# Mus musculus Ubtd1 (Ubiquitin domain-containing protein 1)

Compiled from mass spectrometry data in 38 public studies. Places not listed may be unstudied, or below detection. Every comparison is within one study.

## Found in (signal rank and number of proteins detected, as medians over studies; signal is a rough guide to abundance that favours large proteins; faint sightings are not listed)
* sperm: #1600 of 2700 (1 study)
* hepatoma cells: #3000 of 8600 (1 study)
* colon: #3700 of 7500 (1 study)
* submandibular gland: #2700 of 3900 (1 study)
* muscle stem cells: #3600 of 6900 (1 study)
* ML-1 cells: #3600 of 7100 (1 study)
* sublingual gland: #2700 of 3900 (1 study)
* glomerulus: #3500 of 6300 (1 study)
* gonadal white adipocytes: #4000 of 7600 (1 study)
* cortical astrocytes: #3700 of 6500 (1 study)
* brain: #4100 of 7400 (3 studies, 3600 to 4500)
* mast cells: #3900 of 6600 (1 study)
* bone marrow-derived macrophages: #4100 of 7000 (2 studies, 3800 to 4400)
* gonadal adipose tissue: #4000 of 6400 (1 study)
* pancreas: #4500 of 7900 (1 study)
* spinal cord stem cell cultures: #4500 of 7700 (1 study)
* lung: #4300 of 7000 (1 study)
* cultured microglia: #4500 of 7000 (1 study)
* retina: #4100 of 6100 (3 studies, 3000 to 4900)
* subcutaneous white adipose tissue: #4200 of 6100 (1 study)
* podocytes: #4800 of 7400 (1 study)
* NIH-3T3 cells: #4700 of 6800 (1 study)
* kidney glomerulus: #5400 of 8800 (1 study)
* C2C12 cells: #4900 of 7200 (1 study)
* embryonic fibroblasts: #5500 of 8800 (3 studies, 5300 to 6000)
* BV-2 cells: #5600 of 8100 (1 study)
* visceral adipose tissue: #6000 of 8700 (1 study)

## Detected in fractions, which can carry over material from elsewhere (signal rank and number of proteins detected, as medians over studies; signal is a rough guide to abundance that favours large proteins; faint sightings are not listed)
* dermal microvascular endothelial cells, extracellular vesicles: #800 of 3300 (1 study)
* E0771 LM2 cells, plasma membrane: #810 of 3300 (1 study)
* C2C12 cells, nucleus: #1400 of 5800 (1 study)

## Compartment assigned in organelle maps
* plasma membrane: E14TG2a cells

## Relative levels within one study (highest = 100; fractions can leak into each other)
* morula 100, 8-cell embryo 77, blastocyst 47, 4-cell embryo 12, down to late 2-cell embryo 11
* fractions of 4T1 cells: small extracellular vesicles 100, motile vesicles 30, blebbisomes 17, large extracellular vesicles 13, down to 2800 g pellet 7

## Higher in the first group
* 8-cell embryo vs 4-cell embryo, in mouse oocytes and preimplantation embryos: 4.8× (n=3)
* C. rodentium-attached vs non-attached cells, wild-type infection at 6 dpi, in EpCAM+ colonic epithelial cells sorted from distal colon of C57BL/6 mice: 1.9× (n=3)
* Slc6a6 (TauT) knockout vs wild type, in Lin-negative leukemia stem cells sorted from spleens of leukemic mice: 2.8× (n=5)
* osmotic stress (sucrose 450 mosm/L, 24 h) vs control medium, both mock transfected, in mouse embryonic fibroblast (MEF) cells: 6.2× (n=5)
* osmotic stress (sucrose 450 mosm/L, 24 h) vs control medium, both Bpgm knockdown, in mouse embryonic fibroblast (MEF) cells: 7.9× (n=5)
* cold (5 °C) vs thermoneutral (30 °C), 3 weeks, in subcutaneous white adipose tissue of male C57BL/6J mice: quantified only in sWAT cold (n=5)

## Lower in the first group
* CRM12 C. rodentium-attached cells (6 dpi) vs uninfected, in EpCAM+ colonic epithelial cells sorted from distal colon of C57BL/6 mice: 1.4× (n=3)
* Mov10l1 conditional knockout vs littermate control, in testes of adult mice: 2.8× (n=5)

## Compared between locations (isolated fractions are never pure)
* MoVes vs small EVs, in extracellular vesicles from mouse 4T1 breast cancer cells: 2.9× lower (n=3)
* MoVes vs large EVs, in extracellular vesicles from mouse 4T1 breast cancer cells: 2× higher (n=3)